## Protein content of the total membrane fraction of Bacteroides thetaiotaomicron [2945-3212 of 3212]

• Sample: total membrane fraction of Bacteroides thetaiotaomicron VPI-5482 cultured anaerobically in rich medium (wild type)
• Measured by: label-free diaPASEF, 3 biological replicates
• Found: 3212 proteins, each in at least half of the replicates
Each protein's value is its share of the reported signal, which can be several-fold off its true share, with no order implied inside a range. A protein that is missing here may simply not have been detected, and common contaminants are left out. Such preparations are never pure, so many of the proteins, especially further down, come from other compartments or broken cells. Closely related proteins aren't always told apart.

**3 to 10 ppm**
• BT_0042 Nitroreductase-like protein [Q8ABR8]
• BT_0046 Glycoside transferase family 2 [Q8ABR4]
• BT_0050 Glycoside transferase family 2 [Q8ABR0]
• BT_0085 Conserved protein found in conjugate transposon [Q8ABM5]
• BT_0102 Putative transmembrane mobilisation protein [Q8ABK8]
• BT_0124 NADH:ubiquinone oxidoreductase subunit [Q8ABI6]
• BT_0125 NADH:ubiquinone oxidoreductase subunit [Q8ABI5]
• BT_0127 Putative transmembrane protein [Q8ABI3]
• BT_0134 DUF3037 domain-containing protein [Q8ABH6]
• BT_0187 Possible Pirin family protein [Q8ABC3]
• BT_0233 Integrase [Q8AB77]
• BT_0274 FAS1 domain-containing protein [Q8AB37]
• BT_0287 Putative biopolymer transmembrane protein [Q8AB25]
• BT_0320 Fimbrillin family protein [Q8AAZ2]
• BT_0325 Pyruvate ferredoxin oxidoreductase [Q8AAY7]
• BT_0336 VWA domain protein interacting with AAA ATPase [Q8AAX6]
• BT_0350 Xylulose kinase (Xylulokinase) [Q8AAW2]
• BT_0353 Putative sugar epimerase/aldolase [Q8AAV9]
• BT_0361 SusD homolog [Q8AAV3]
• BT_0362 SusC homolog [Q8AAV2]
• BT_0376 Putative transcriptional regulator [Q8AAT8]
• BT_0390 Putative O-antigen export protein [Q8AAS4]
• BT_0435 DUF5109 domain-containing protein [Q8AAM9]
• BT_0456 Beta-N-acetylhexosaminidase [Q8AAK8]
• BT_0457 Sialic acid-specific 9-O-acetylesterase [Q8AAK7]
• BT_0465 dTDP-4-dehydrorhamnose reductase [Q8AAJ9]
• BT_0487 Transcriptional regulator [Q8AAH8]
• BT_0514 Uncharacterized protein [Q8AAF1]
• BT_0531 Anthranilate synthase component II [Q8AAD4]
• BT_0585 Flavin reductase-like, FMN-binding [Q8AA80]
• BT_0664 6-bladed beta-propeller [Q8AA01]
• BT_0677 Thioredoxin (TRX) [Q8A9Y8]
• BT_0696 Putative membrane protein [Q8A9W9]
• BT_0728 Transcriptional regulator [Q8A9T7]
• BT_0767 Putative para-aminobenzoate synthase component I [Q8A9P8]
• BT_0784 Putative RNA-binding protein [Q8A9N1]
• BT_0802 Arsenical pump-driving ATPase [Q8A9L3]
• BT_0859 Putative ABC transporter permease [Q8A9F6]
• BT_0863 Putative ABC transporter permease [Q8A9F2]
• BT_0890 Putative DNA-binding protein [Q8A9C5]
• BT_0947 Integrase [Q8A970]
• BT_0994 Two-component system histidine kinase [Q8A923]
• BT_1023 Putative pectate lyase [Q8A8Z4]
• BT_1024 SusD homolog [Q8A8Z3]
• BT_1048 Putative secreted endoglycosidase [Q8A8W9]
• BT_1078 UPF0301 protein BT_1078 [Q8A8T9]
• BT_1103 RNA polymerase ECF-type sigma factor [Q8A8R4]
• BT_1108 UPF0056 inner membrane protein [Q8A8Q9]
• BT_1167 Glycoside transferase family 2 [Q8A8K0]
• BT_1184 Putative transmembrane endonuclease/exonuclease [Q8A8I3]
• BT_1206 Four helix bundle protein [Q8A8G1]
• BT_1215 ABC transporter, permease protein [Q8A8F2]
• BT_1247 TonB-dependent Receptor Plug Domain [Q8A8C0]
• BT_1265 Two-component system response regulator [Q8A8A2]
• BT_1272 FucR [G8JZS5]
• BT_1286 Putative two-component system response regulator [Q8A888]
• BT_1332 Pyridoxal phosphate homeostasis protein [Q8A842]
• BT_1338 dTDP-4-dehydrorhamnose 3,5-epimerase [Q8A836]
• BT_1367 Hydrolase, metal-dependent [Q8A807]
• BT_1385 Transcriptional regulator [Q8A7Y9]
• BT_1387 Putative Na+-driven multidrug efflux pump [Q8A7Y7]
• BT_1410 Putative metallo-beta-lactamase [Q8A7W4]
• BT_1428 ABM domain-containing protein [Q8A7U6]
• BT_1430 Transcriptional regulator [Q8A7U4]
• BT_1449 Biotin carboxylase [Q8A7S5]
• BT_1457 Two-component system response regulator [Q8A7R7]
• BT_1469 Two-component system response regulator [Q8A7Q5]
• BT_1470 Putative two-component system sensor histidine kinase [Q8A7Q4]
• BT_1478 Histidinol-phosphatase [Q8A7P6]
• BT_1493 N-acetyltransferase domain-containing protein [Q8A7N1]
• BT_1503 Integrase [Q8A7M1]
• BT_1506 Uncharacterized protein [Q8A7L8]
• BT_1539 Cytidine deaminase [Q8A7I5]
• BT_1543 Putative ABC transporter ATP-binding protein [Q8A7I1]
• BT_1544 NAD(+) diphosphatase [Q8A7I0]
• BT_1554 Alanine dehydrogenase [Q8A7H0]
• BT_1568 HTH_34 domain-containing protein [Q8A7F6]
• BT_1590 Fimbrillin family protein [Q8A7D4]
• BT_1608 Capsule biosynthesis protein capA [Q8A7B7]
• BT_1619 SusC homolog [Q8A7A6]
• BT_1620 SusD homolog [Q8A7A5]
• BT_1676 dTTP/UTP pyrophosphatase [Q8A749]
• BT_1677 Putative hydrolase [Q8A748]
• BT_1682 SusD homolog [Q8A743]
• BT_1766 Putative ribonucleoprotein-related protein [Q8A6W0]
• BT_1768 Beta-galactosidase [Q8A6V8]
• BT_1776 Beta-galactosidase [Q8A6V0]
• BT_1784 Uncharacterized protein [Q8A6U2]
• BT_1791 Outer membrane protein [Q8A6T5]
• BT_1793 Core-binding (CB) domain-containing protein [Q8A6C2]
• BT_1800 Putative two-component system sensor histidine kinase [Q8A6S6]
• BT_1801 Two-component system sensor histidine kinase [Q8A6S5]
• BT_1810 GAF domain-containing protein [Q8A6R6]
• BT_1817 RNA polymerase ECF-type sigma factor [Q8A6Q9]
• BT_1839 Uncharacterized protein [Q8A6N8]
• BT_1842 Alpha-L-fucosidase [Q8A6N5]
• BT_1869 Transposase [Q877N7]
• BT_1887 Putative RNA-binding protein rbpA [Q8A6J4]
• BT_1888 Transcriptional regulator, LuxR family [Q8A6J3]
• BT_1893 Putative receptor [Q877R1]
• BT_1924 Putative metal-dependent hydrolase [Q8A6G0]
• BT_2056 Hydrolase, putative [Q8A630]
• BT_2086 Choloylglycine hydrolase [Q8A600]
• BT_2106 Putative transmembrane hexose transporter [Q8A5Y0]
• BT_2116 GCN5-related N-acetyltransferase-like protein [Q8A5X0]
• BT_2189 Aminopeptidase [Q8A5P9]
• BT_2217 Spi protease inhibitor domain-containing protein [Q8A5M1]
• BT_2223 TPR-repeat-containing protein [Q8A5L6]
• BT_2225 Histone-like bacterial DNA-binding protein [Q8A5L4]
• BT_2243 Protein prenyltransferase [Q8A5J6]
• BT_2289 Conserved protein found in conjugate transposon [Q8A5F0]
• BT_2356 Transcriptional regulator, AraC family [Q8A586]
• BT_2370 DinB_2 domain-containing protein [Q8A572]
• BT_2384 Acetyltransferase [Q8A558]
• BT_2387 O-acetylhomoserine (Thiol)-lyase [Q8A555]
• BT_2408 LuxR family transcriptional regulator [Q8A536]
• BT_2431 Uncharacterized protein [Q8A516]
• BT_2444 DUF4988 domain-containing protein [Q8A503]
• BT_2504 DUF4476 domain-containing protein [Q8A4U3]
• BT_2511 Putative transcription regulator [Q8A4T6]
• BT_2523 Alpha-L-rhamnosidase [Q8A4S4]
• BT_2533 DUF4361 domain-containing protein [Q8A4R4]
• BT_2543 Riboflavin biosynthesis protein [Q8A4Q4]
• BT_2591 Uncharacterized protein [Q8A4K8]
• BT_2619 Two-component system sensor histidine kinase [Q8A4I0]
• BT_2655 DUF4906 domain-containing protein [Q8A4E4]
• BT_2656 ATPase, F complex, subunit A [Q8A4E3]
• BT_2663 Tetratricopeptide repeat family protein [Q8A4D6]
• BT_2690 Histidine ammonia-lyase [Q8A4B3]
• BT_2691 Methenyltetrahydrofolate cyclohydrolase [Q8A4B2]
• BT_2801 Inositol-1-monophosphatase [Q8A403]
• BT_2807 Glycoside hydrolase, family 35 [Q8A3Z7]
• BT_2846 Magnesium chelatase, subunit ChlI [Q8A3V8]
• BT_2857 Galactose-binding like protein [Q8A3U7]
• BT_2858 SusD homolog [Q8A3U6]
• BT_2859 SusC homolog [Q8A3U5]
• BT_2862 Tyrosine-protein kinase ptk [Q8A3U2]
• BT_2893 SusD homolog [Q8A3R1]
• BT_2901 Putative glycoside hydrolase [Q8A3Q3]
• BT_2913 Unsaturated glucuronylhydrolase [Q8A3P1]
• BT_2916 DUF2264 domain-containing protein [Q8A3N8]
• BT_2918 DUF5126 domain-containing protein [Q8A3N6]
• BT_2940 Multidrug resistance protein [Q8A3L4]
• BT_2959 Glycosyl hydrolase family 43 protein [Q8A3J5]
• BT_2968 SusC homolog [Q8A3I6]
• BT_2973 Transcriptional regulator [Q8A3I1]
• BT_2974 Uncharacterized protein [Q8A3I0]
• BT_2982 Uncharacterized protein [Q8A3H2]
• BT_3008 Thump_like domain-containing protein [Q8A3E6]
• BT_3009 Beta-glucosidase (Gentiobiase) [Q8A3E5]
• BT_3021 DUF2264 domain-containing protein [Q8A3D3]
• BT_3027 BIG2 domain-containing protein [Q8A3C7]
• BT_3069 Putative disulphide-isomerase [Q8A386]
• BT_3070 Smf protein DNA processing chain A [Q8A385]
• BT_3096 Alpha-L-arabinofuranosidase A [Q8A359]
• BT_3109 Arylsulfatase A [Q8A346]
• BT_3112 Putative lipoprotein [Q8A343]
• BT_3131 Alpha-galactosidase [Q8A324]
• BT_3174 SusC homolog [Q8A2Y1]
• BT_3175 SusD homolog [Q8A2Y0]
• BT_3196 Putative transcriptional regulator [Q8A2V9]
• BT_3277 RNA polymerase ECF-type sigma factor [Q8A2M8]
• BT_3344 DUF4973 domain-containing protein [Q8A2G1]
• BT_3397 Pyruvate ferredoxin oxidoreductase [Q8A2A8]
• BT_3418 Putative thiol:disulfide interchange protein [Q8A288]
• BT_3486 N-acetylgalactosamine-6-sulfatase [Q8A222]
• BT_3487 Arylsulfatase (Aryl-sulfate sulphohydrolase) [Q8A221]
• BT_3493 Putative outer membrane protein, probably involved in nutrient binding [Q8A215]
• BT_3495 SusD homolog [Q8A213]
• BT_3572 Transmembrane protein [Q8A1T6]
• BT_3575 Transmembrane protein [Q8A1T3]
• BT_3598 Beta-N-acetylhexosaminidase [Q8A1R1]
• BT_3605 N-acylglucosamine 2-epimerase [Q8A1Q4]
• BT_3608 Probable sialidase [Q8A1Q1]
• BT_3613 LacI family transcriptional regulator [Q8A1P6]
• BT_3661 Alpha-glucosidase [Q8A1K0]
• BT_3680 SusC homolog [Q8A1I1]
• BT_3752 SusD homolog [Q8A1B4]
• BT_3782 Glycoside hydrolase family 73 [Q8A184]
• BT_3793 Lipoprotein [Q8A173]
• BT_3832 DUF177 domain-containing protein [Q8A139]
• BT_3869 UPF0246 protein BT_3869 [Q8A102]
• BT_3870 Putative maltose O-acetyltransferase [Q8A101]
• BT_3896 TonB [Q8A0X5]
• BT_3936 Prephenate dehydratase [Q8A0T5]
• BT_3956 Alpha-L-fucosidase-like [Q8A0R5]
• BT_3962 Glycoside hydrolase family 92 [Q8A0N1]
• BT_3990 Putative alpha-1,2-mannosidase [Q8A0N1]
• BT_4050 Lactase [Q8A0H1]
• BT_4079 Uncharacterized protein [Q8A0E2]
• BT_4085 SusD homolog [Q8A0D6]
• BT_4086 DUF5004 domain-containing protein [Q8A0D5]
• BT_4087 DUF4961 domain-containing protein [Q8A0D4]
• BT_4096 Lipolytic enzyme, G-D-S-L family [Q8A0C5]
• BT_4108 Glycoside hydrolase family 15 [Q8A0B3]
• BT_4116 Pectate lyase [Q8A0A5]
• BT_4122 SusD homolog [Q8A099]
• BT_4143 Putative iron-sulfur cluster binding protein [Q8A078]
• BT_4145 Glycoside hydrolase family 2, sugar binding protein [Q8A076]
• BT_4146 Exo-poly-alpha-D-galacturonosidase [Q8A075]
• BT_4151 Beta-glucuronidase [Q8A070]
• BT_4156 Lactase [Q8A065]
• BT_4162 Putative helicase [Q8A059]
• BT_4190 Putative S-adenosylmethionine-dependent methytransferase [Q8A031]
• BT_4199 Putative transcriptional regulator [Q8A022]
• BT_4201 Putative transcriptional regulator [Q8A020]
• BT_4234 FimX-like protein [Q89ZY7]
• BT_4286 Uncharacterized protein [Q89ZT8]
• BT_4315 HPr(Ser) phosphatase [Q89ZR1]
• BT_4356 Putative anti-sigma factor [Q89ZM1]
• BT_4357 SusC homolog [Q89ZM0]
• BT_4405 SusD homolog [Q89ZH2]
• BT_4408 DUF4419 domain-containing protein [Q89ZG9]
• BT_4410 Heparinase II/III-like C-terminal domain-containing protein [Q89ZG7]
• BT_4418 Cell division protein ZapA [Q89ZF9]
• BT_4451 Putative MTA/SAH nucleosidase [Q89ZC6]
• BT_4489 Lipoprotein [Q89Z88]
• BT_4505 HEAT repeat domain-containing protein [Q89Z72]
• BT_4558 ATP_bind_3 domain-containing protein [Q89Z19]
• BT_4566 Two-component system response regulator protein [Q89Z11]
• BT_4603 DNA helicase [Q89YX7]
• BT_4643 RNA polymerase ECF-type sigma factor [Q89YT8]
• BT_4644 Putative anti-sigma factor [Q89YT7]
• BT_4657 Heparinase III protein [Q89YS4]
• BT_4681 Beta-N-acetylhexosaminidase [Q89YQ0]
• BT_4690 Alpha-amylase [Q89YP1]
• BT_4692 Uncharacterized protein [Q89YN9]
• BT_4710 Concanavalin A-like lectin/glucanase [Q89YM1]
• BT_4744 Putative multiple inositol polyphosphate histidine phosphatase 1 [Q89YI8]
• BT_p548202 Uncharacterized protein [Q8ABZ6]
• BT_p548216 TraN-like [Q8ABY2]
• BT_p548221 Uncharacterized protein [Q8ABX7]
• BT_p548232 Uncharacterized protein [Q8ABW6]
• cysQ 3'(2'),5'-bisphosphate nucleotidase CysQ [Q8AAQ3]
• dapL LL-diaminopimelate aminotransferase [Q8AAB8]
• gmhA Phosphoheptose isomerase [Q8AAI9]
• hisC Histidinol-phosphate aminotransferase [Q8ABA8]
• murQ N-acetylmuramic acid 6-phosphate etherase [Q8ABH7]
• nfo Probable endonuclease 4 [Q89YT0]
• pstB Phosphate import ATP-binding protein PstB [Q8A853]
• purN Phosphoribosylglycinamide formyltransferase [Q8A2E5]
• thiC Phosphomethylpyrimidine synthase [Q8AA15]

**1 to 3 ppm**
• BT_0171 Peptidase M-like protein [Q8ABD9]
• BT_0364 SusC homolog [Q8AAV0]
• BT_0368 Alpha-L-arabinofuranosidase A [Q8AAU6]
• BT_0466 dTDP-glucose 4,6-dehydratase [Q8AAJ8]
• BT_0537 Putative two-component system sensor kinase/response regulator [Q8AAC8]
• BT_0720 Putative lipoprotein [Q8A9U5]
• BT_0779 PepSY domain-containing protein [Q8A9N6]
• BT_1026 DUF4957 domain-containing protein [Q8A8Z1]
• BT_1256 DUF2089 domain-containing protein [Q8A8B1]
• BT_1455 3'-phosphate/5'-hydroxy nucleic acid ligase [Q8A7R9]
• BT_1466 ABC transporter ATP-binding protein [Q8A7Q8]
• BT_1711 Uncharacterized protein [Q8A714]
• BT_1794 Two-component system response regulator [Q8A6T2]
• BT_2030 Rpn family recombination-promoting nuclease/putative transposase [Q8A656]
• BT_2392 NHL repeat-containing protein [Q8A550]
• BT_2395 DUF4361 domain-containing protein [Q8A547]
• BT_3171 Sialic acid-specific 9-O-acetylesterase [Q8A2Y4]
• BT_3384 Histone-like bacterial DNA-binding protein [Q8A2C1]
• BT_3530 Putative alpha-1,2-mannosidase [Q8A1X8]
• BT_3596 Uncharacterized protein [Q8A1R3]
• BT_3780 Putative glycosidase, PH117-related [Q8A186]
• BT_4150 Putative rhamnogalacturonan acetylesterase [Q8A071]
• BT_4227 Fimbrillin_C domain-containing protein [Q89ZZ4]
• BT_4233 DUF3868 domain-containing protein [Q89ZY8]
• nqrD Na(+)-translocating NADH-quinone reductase subunit D [Q8A8L0]
• rpe Ribulose-phosphate 3-epimerase [Q8A0S5]